## Oryza sativa GPA1 – Guanine nucleotide-binding protein alpha-1 subunit

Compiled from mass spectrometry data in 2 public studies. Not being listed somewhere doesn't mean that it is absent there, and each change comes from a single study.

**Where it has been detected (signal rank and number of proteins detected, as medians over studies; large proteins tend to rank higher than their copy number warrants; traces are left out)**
leaf — no. 4000 of 7500 (1 study)

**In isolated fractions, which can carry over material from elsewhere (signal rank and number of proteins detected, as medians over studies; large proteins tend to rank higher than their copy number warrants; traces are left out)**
leaf sheath, plasma membrane — no. 420 of 1900 (1 study)
leaf, plasma membrane — no. 580 of 2000 (1 study)